Proteins in the polysome fraction of embryonic day 12.5 mouse neocortex (1 to 217 of 1955)

Cytoplasmic lysate of neocortex from CD-1 mouse embryos at embryonic day 12.5 was separated on a sucrose density gradient. The heavy fractions holding polysomes, which are mRNAs carrying several translating ribosomes, were collected for proteomics.

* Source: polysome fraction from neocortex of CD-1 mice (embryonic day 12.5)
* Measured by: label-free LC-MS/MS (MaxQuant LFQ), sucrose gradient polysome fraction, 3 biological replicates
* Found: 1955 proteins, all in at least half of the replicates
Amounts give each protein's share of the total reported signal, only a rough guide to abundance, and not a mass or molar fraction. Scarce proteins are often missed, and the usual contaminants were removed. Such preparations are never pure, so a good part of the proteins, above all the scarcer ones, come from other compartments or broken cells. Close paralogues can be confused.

Gene,Description,Abundance (ppm),Annotated in
Vim,Vimentin,53000,cytoplasm and cytoskeleton
Rps3,Small ribosomal subunit protein uS3,17000,cytoplasm and nucleus
Nes,Nestin,16000,
Rps3a,Small ribosomal subunit protein eS1,16000,cytoplasm and nucleus
Rpl6,Large ribosomal subunit protein eL6,16000,cytoplasm and cytosol
Rps4x,Small ribosomal subunit protein eS4,15000,cytoplasm and nucleus
Rps16,Small ribosomal subunit protein uS9,14000,cytoplasm and nucleus
Pabpc1,Polyadenylate-binding protein 1,14000,cytoplasm and stress granule
Rplp0,Large ribosomal subunit protein uL10,14000,nucleus and cytoplasm
Rpl4,Large ribosomal subunit protein uL4,14000,cytoplasm
Rps11,Small ribosomal subunit protein uS17,13000,cytoplasm and nucleus
Rack1,Small ribosomal subunit protein RACK1,13000,cell membrane and cytoplasm
Rplp1,Large ribosomal subunit protein P1,12000,
Rps2,Small ribosomal subunit protein uS5,12000,cytoplasm and nucleus
Rpl13,Large ribosomal subunit protein eL13,12000,cytoplasm
Rpl3,Large ribosomal subunit protein uL3,12000,nucleus and nucleolus
Rps18,Small ribosomal subunit protein uS13,11000,cytoplasm
Rps9,Small ribosomal subunit protein uS4,11000,cytoplasm and nucleus
Rpl10a,Ribosomal protein,11000,
Rps13,Small ribosomal subunit protein uS15,11000,cytoplasm and nucleus
Rps8,Small ribosomal subunit protein eS8,10000,cytoplasm and membrane
Rpl18,Large ribosomal subunit protein eL18,10000,cytoplasm and cytosol
Rplp2,Large ribosomal subunit protein P2,10000,
Rpl5,Large ribosomal subunit protein uL18,9600,cytoplasm and nucleus
Rpsa,Small ribosomal subunit protein uS2,9500,cell membrane and cytoplasm
Rpl7,Large ribosomal subunit protein uL30,9400,cytoplasm
Rps10,,8800,
Rps12,Small ribosomal subunit protein eS12,8600,nucleus and nucleolus
Rps19,Small ribosomal subunit protein eS19,8400,cytoplasm and nucleus
Rpl23a,Large ribosomal subunit protein uL23,7800,cytoplasm and nucleus
Rps7,Small ribosomal subunit protein eS7,7800,cytoplasm and cytoskeleton
Rps14,Small ribosomal subunit protein uS11,7600,cytoplasm and nucleus
Rpl17,Large ribosomal subunit protein uL22,7600,cytoplasm
Rpl8,Large ribosomal subunit protein uL2,7500,cytoplasm
Rps25,Small ribosomal subunit protein eS25,7100,cytoplasm
Rpl27,Large ribosomal subunit protein eL27,7100,cytoplasm and cytosol
Rpl24,Large ribosomal subunit protein eL24,7000,cytoplasm
Rpl10/Rpl10l,Large ribosomal subunit protein uL16,7000,cytoplasm
Rpl31,Large ribosomal subunit protein eL31,7000,cytoplasm
Rpl14,Large ribosomal subunit protein eL14,7000,cytoplasm
Rpl7a,Large ribosomal subunit protein eL8,6900,cytoplasm
Rps6,Small ribosomal subunit protein eS6,6600,cytoplasm and nucleus
Rpl12,Large ribosomal subunit protein uL11,6600,cytoplasm
Rps20,Small ribosomal subunit protein uS10,6400,cytoplasm
Rpl15,Large ribosomal subunit protein eL15,6400,cytoplasm
Actg1,"Actin, cytoplasmic 2",6100,cytoplasm and cytoskeleton
Rpl11,Large ribosomal subunit protein uL5,6000,nucleus and nucleolus
Rpl32,Large ribosomal subunit protein eL32,5800,cytoplasm
Rpl18a,Large ribosomal subunit protein eL20,5600,cytoplasm
Rpl27a,Large ribosomal subunit protein uL15,5400,cytoplasm
Rps26,Small ribosomal subunit protein eS26,5400,cytoplasm and cytosol
Rpl13a,Large ribosomal subunit protein uL13,5300,cytoplasm
Rpl34,Large ribosomal subunit protein eL34,5300,cytoplasm and cytosol
Pa2g4,Proliferation-associated protein 2G4,5300,cytoplasm and nucleus
Atp5f1a,"ATP synthase F(1) complex subunit alpha, mitochondrial",5200,mitochondrion and cell membrane
Hnrnpm,Heterogeneous nuclear ribonucleoprotein M,5000,nucleus
Rpl26,Large ribosomal subunit protein uL24,4900,cytoplasm
Rps28,Small ribosomal subunit protein eS28,4900,cytoplasm and cytosol
Igf2bp3,Insulin-like growth factor 2 mRNA-binding protein 3,4900,nucleus and cytoplasm
Rpl35a,Large ribosomal subunit protein eL33,4800,cytoplasm
Rpl36,Large ribosomal subunit protein eL36,4600,cytoplasm and cytosol
Slc25a4,ADP/ATP translocase 1,4300,mitochondrion and membrane
Serbp1,SERPINE1 mRNA-binding protein 1,4300,cytoplasm and nucleus
Atp5f1b,"ATP synthase F(1) complex catalytic subunit beta, mitochondrial",4200,mitochondrion
Rpl30,Large ribosomal subunit protein eL30,4200,cytoplasm
Igf2bp1,Insulin-like growth factor 2 mRNA-binding protein 1,4100,nucleus and cytoplasm
Rpl38,Large ribosomal subunit protein eL38,4000,cytoplasm
Rps21,Small ribosomal subunit protein eS21,4000,cytoplasm and cytosol
Rps5,Small ribosomal subunit protein uS7,4000,cytoplasm and nucleus
Upf1,Regulator of nonsense transcripts 1,3900,cytoplasm and p-body
Rpl23,Large ribosomal subunit protein uL14,3900,cytoplasm
Rpl28,Large ribosomal subunit protein eL28,3700,cytoplasm
Rps15a,Small ribosomal subunit protein uS8,3500,cytoplasm and nucleus
Uqcrc1,"Cytochrome b-c1 complex subunit 1, mitochondrial",3500,mitochondrion
Phb1,Prohibitin 1,3500,mitochondrion and nucleus
Rps27a/Ubb/Ubc,Ubiquitin-ribosomal protein eS31 fusion protein,3500,cytoplasm and nucleus
Rpl21,Large ribosomal subunit protein eL21,3400,cytoplasm and cytosol
Rps24,Small ribosomal subunit protein eS24,3300,cytoplasm and nucleus
Rpl19,Large ribosomal subunit protein eL19,3300,cytoplasm
Rpl29,Large ribosomal subunit protein eL29,3100,cytoplasm
Dync1h1,Cytoplasmic dynein 1 heavy chain 1,3100,cytoplasm and cytoskeleton
Rps17,Small ribosomal subunit protein eS17,3100,cytoplasm and nucleus
Atp2a2,Sarcoplasmic/endoplasmic reticulum calcium ATPase 2,3000,endoplasmic reticulum and sarcoplasmic reticulum membrane
Ybx1,Y-box-binding protein 1,3000,cytoplasm and nucleus
Phb2,Prohibitin-2,3000,mitochondrion and cytoplasm
Vcp,Transitional endoplasmic reticulum ATPase,2900,cytoplasm and cytosol
Elavl4,ELAV-like protein 4,2800,cytoplasm and perikaryon
Rps23,Small ribosomal subunit protein uS12,2700,cytoplasm and cytosol
Uqcrc2,"Cytochrome b-c1 complex subunit 2, mitochondrial",2600,mitochondrion
Rps27l,Small ribosomal subunit protein eS27-like,2600,
Hspa8,Heat shock cognate 71 kDa protein,2600,cytoplasm and melanosome
Rpn1,Dolichyl-diphosphooligosaccharide--protein glycosyltransferase subunit 1,2500,endoplasmic reticulum
Rps27,Small ribosomal subunit protein eS27,2400,cytoplasm and nucleus
Ncl,Nucleolin,2400,nucleus and nucleolus
Rpl35,Large ribosomal subunit protein uL29,2400,cytoplasm
Rpl37a,Large ribosomal subunit protein eL43,2300,cytoplasm
Cox4i1,"Cytochrome c oxidase subunit 4 isoform 1, mitochondrial",2300,mitochondrion
Eef2,Elongation factor 2,2300,cytoplasm and nucleus
Rpl22,Large ribosomal subunit protein eL22,2200,cytoplasm
Vdac1,Non-selective voltage-gated ion channel VDAC1,2200,mitochondrion and cell membrane
Ndufs1,"NADH-ubiquinone oxidoreductase 75 kDa subunit, mitochondrial",2200,mitochondrion
Cltc,Clathrin heavy chain 1,2100,cytoplasmic vesicle membrane and membrane
Pabpc4,Polyadenylate-binding protein,2000,
Mtco2,Cytochrome c oxidase subunit 2,2000,mitochondrion
Slc25a5,ADP/ATP translocase 2,2000,mitochondrion and membrane
Erlin2,Erlin-2,2000,endoplasmic reticulum
Cct4,T-complex protein 1 subunit delta,1800,cytoplasm and melanosome
Glg1,Golgi apparatus protein 1,1800,cell membrane and Golgi
Map1b,Microtubule-associated protein 1B,1800,cytoplasm and cytoskeleton
Rpl9,Large ribosomal subunit protein uL6,1800,cytoplasm
Cct8,T-complex protein 1 subunit theta,1800,cytoplasm and cytoskeleton
Tcp1,T-complex protein 1 subunit alpha,1800,cytoplasm and cytosol
Ina,Alpha-internexin,1700,
Immt,MICOS complex subunit Mic60,1700,mitochondrion
Cct2,T-complex protein 1 subunit beta,1600,cytoplasm
Cct5,T-complex protein 1 subunit epsilon,1600,cytoplasm and cytoskeleton
Cox5a,"Cytochrome c oxidase subunit 5A, mitochondrial",1600,mitochondrion
Rpn2,Dolichyl-diphosphooligosaccharide--protein glycosyltransferase subunit 2,1600,endoplasmic reticulum
Pcm1,Pericentriolar material 1 protein,1500,cytoplasm and cytoskeleton
Cct3,T-complex protein 1 subunit gamma,1500,cytoplasm
Ddx21,Nucleolar RNA helicase 2,1500,nucleus and nucleolus
Fasn,Fatty acid synthase,1500,cytoplasm and melanosome
Ckap4,Cytoskeleton-associated protein 4,1500,endoplasmic reticulum and cell membrane
Myh10,Myosin-10,1400,cell projection and lamellipodium
Eif3a,Eukaryotic translation initiation factor 3 subunit A,1400,cytoplasm and cytoskeleton
Cct6a,T-complex protein 1 subunit zeta,1400,cytoplasm
Rps15,Small ribosomal subunit protein uS19,1400,cytoplasm
Dhx30,ATP-dependent RNA helicase DHX30,1300,cytoplasm and mitochondrion
Cct7,T-complex protein 1 subunit eta,1300,cytoplasm
Rpl36a,Large ribosomal subunit protein eL42,1300,cytoplasm
Eprs1,Bifunctional glutamate/proline--tRNA ligase,1200,cytoplasm and cytosol
Trim28,Transcription intermediary factor 1-beta,1200,nucleus
Vdac2,Non-selective voltage-gated ion channel VDAC2,1200,mitochondrion and membrane
Eef1a1,Elongation factor 1-alpha 1,1200,cytoplasm and nucleus
Ilf3,Interleukin enhancer-binding factor 3,1200,nucleus and nucleolus
Larp1,La-related protein 1,1200,cytoplasm and cytoplasmic granule
Igf2r,Cation-independent mannose-6-phosphate receptor,1200,Golgi and endosome membrane
Gnb1,Guanine nucleotide-binding protein G(I)/G(S)/G(T) subunit beta-1,1200,
Igf2bp2,Insulin-like growth factor 2 mRNA-binding protein 2,1100,nucleus and cytoplasm
Pgap1,GPI inositol-deacylase,1100,endoplasmic reticulum
Mybbp1a,Myb-binding protein 1A,1100,nucleus and nucleolus
Cad,Multifunctional protein CAD,1100,cytoplasm and nucleus
Ddost,Dolichyl-diphosphooligosaccharide--protein glycosyltransferase 48 kDa subunit,1100,endoplasmic reticulum
Rpl22l1,Ribosomal protein eL22-like 1,1100,
Cox5b,"Cytochrome c oxidase subunit 5B, mitochondrial",1100,mitochondrion
Ndufv1,"NADH dehydrogenase [ubiquinone] flavoprotein 1, mitochondrial",1000,mitochondrion
Dhx9,ATP-dependent RNA helicase A,1000,nucleus and nucleoplasm
Pkm,Pyruvate kinase PKM,1000,cytoplasm and nucleus
Top2b,DNA topoisomerase 2-beta,1000,nucleus and nucleolus
Eif3c,Eukaryotic translation initiation factor 3 subunit C,980,cytoplasm
Ndufa10,"NADH dehydrogenase [ubiquinone] 1 alpha subcomplex subunit 10, mitochondrial",980,mitochondrion
Atp5f1c,"ATP synthase F(1) complex subunit gamma, mitochondrial",970,mitochondrion
FAM120A,Constitutive coactivator of PPAR-gamma-like protein 1,970,cytoplasm and cell membrane
Emc1,ER membrane protein complex subunit 1,970,endoplasmic reticulum
Ktn1,Kinectin 1,960,
Hnrnpr,Heterogeneous nuclear ribonucleoprotein Q,940,
Uqcrfs1,"Cytochrome b-c1 complex subunit Rieske, mitochondrial",940,mitochondrion
Ndufa9,"NADH dehydrogenase [ubiquinone] 1 alpha subcomplex subunit 9, mitochondrial",930,mitochondrion
Gnai2,Guanine nucleotide-binding protein G(i) subunit alpha-2,910,cytoplasm and cytoskeleton
Abcd3,ATP-binding cassette sub-family D member 3,900,peroxisome
Ywhae,14-3-3 protein epsilon,890,nucleus and cytoplasm
Atp5pd,"ATP synthase peripheral stalk subunit d, mitochondrial",890,mitochondrion
Hsp90ab1,Heat shock protein HSP 90-beta,880,cytoplasm and melanosome
Rps29,Small ribosomal subunit protein uS14,870,cytoplasm and cytosol
Tpp2,Tripeptidyl-peptidase 2,860,cytoplasm and nucleus
Dars1,"Aspartate--tRNA ligase, cytoplasmic",860,cytoplasm
Ssb,Lupus La protein homolog,840,nucleus
Larp4b,La-related protein 4B,840,cytoplasm and cytosol
Atp5po,"ATP synthase peripheral stalk subunit OSCP, mitochondrial",840,mitochondrion
Eif3b,Eukaryotic translation initiation factor 3 subunit B,840,cytoplasm and stress granule
Myo5a,Unconventional myosin-Va,820,
H2bc4/H2bc9/H2bc18/…,Histone H2B type 1-C/E/G,790,nucleus and chromosome
H1-2,Histone H1.2,790,nucleus and chromosome
Tmpo,"Lamina-associated polypeptide 2, isoforms alpha/zeta",790,nucleus and chromosome
Prkra,Interferon-inducible double-stranded RNA-dependent protein kinase activator A,780,cytoplasm and perinuclear region
Slc25a3,Solute carrier family 25 member 3,770,mitochondrion
Psma1,Proteasome subunit alpha type-1,770,cytoplasm and nucleus
Ftl1,Ferritin light chain 1,760,cytoplasm and cytoplasmic vesicle
Gpc1,Glypican-1,760,cell membrane and endosome
Zcchc3,Zinc finger CCHC domain-containing protein 3,750,cytoplasm
Eif2s3x,"Eukaryotic translation initiation factor 2 subunit 3, X-linked",750,cytoplasm and cytosol
Vdac3,Non-selective voltage-gated ion channel VDAC3,720,mitochondrion and membrane
Rab1a,Ras-related protein Rab-1A,700,Golgi and endoplasmic reticulum
Lmnb1,Lamin-B1,700,nucleus
Cyc1,"Cytochrome c1, heme protein, mitochondrial",700,mitochondrion
Ndufs6,"NADH dehydrogenase [ubiquinone] iron-sulfur protein 6, mitochondrial",700,mitochondrion
Ndufv2,"NADH dehydrogenase [ubiquinone] flavoprotein 2, mitochondrial",700,mitochondrion
Tuba1a,Tubulin alpha-1A chain,690,cytoplasm and cytoskeleton
Kars1,Lysine--tRNA ligase,680,cytoplasm and cytosol
Larp4,La-related protein 4,680,cytoplasm and stress granule
Lbr,Delta(14)-sterol reductase LBR,670,nucleus and cytoplasm
Ctnnb1,Catenin beta-1,670,cytoplasm and nucleus
Trip12,E3 ubiquitin-protein ligase TRIP12,660,nucleus and nucleoplasm
Hnrnpc,Heterogeneous nuclear ribonucleoproteins C1/C2,660,nucleus
Ndufa8,NADH dehydrogenase [ubiquinone] 1 alpha subcomplex subunit 8,660,mitochondrion
Atp6v0d1,V-type proton ATPase subunit d 1,650,membrane and lysosome
Psmb1,Proteasome subunit beta type-1,640,cytoplasm and nucleus
Psmb5,Proteasome subunit beta type-5,640,cytoplasm and nucleus
H1-1,Histone H1.1,640,nucleus and chromosome
Mlec,Malectin,630,endoplasmic reticulum
Rars1,"Arginine--tRNA ligase, cytoplasmic",630,cytoplasm and cytosol
Uqcrb,Cytochrome b-c1 complex subunit 7,620,mitochondrion
Vangl2,Vang-like protein 2,620,cell membrane
Hadha,"Trifunctional enzyme subunit alpha, mitochondrial",620,mitochondrion
Eif3f,Eukaryotic translation initiation factor 3 subunit F,620,cytoplasm
Fau,Ubiquitin-like FUBI-ribosomal protein eS30 fusion protein,610,nucleus and cytoplasm
Cox6b1,Cytochrome c oxidase subunit 6B1,610,mitochondrion
Acly,ATP-citrate synthase,610,cytoplasm and cytosol
Skic3,Superkiller complex protein 3,610,cytoplasm and nucleus
Ndufs3,"NADH dehydrogenase [ubiquinone] iron-sulfur protein 3, mitochondrial",610,mitochondrion
Iars1,"Isoleucine--tRNA ligase, cytoplasmic",610,cytoplasm and cytosol
Atp1a3,Sodium/potassium-transporting ATPase subunit alpha-3,610,cell membrane
Snd1,Staphylococcal nuclease domain-containing protein 1,600,cytoplasm and nucleus
Lars1,"Leucine--tRNA ligase, cytoplasmic",600,cytoplasm
Eif4a3,Eukaryotic initiation factor 4A-III,600,nucleus and cytoplasm
Eef1g,Elongation factor 1-gamma,600,
Hspd1,"60 kDa heat shock protein, mitochondrial",600,mitochondrion

Ribosomal proteins of both subunits and poly(A)-binding protein 1 make up most of the top of the list, as expected for actively translating complexes. Vimentin and nestin, intermediate filament proteins typical of neural progenitors, also rank high. Large cytoskeletal assemblies can co-sediment in heavy gradient fractions.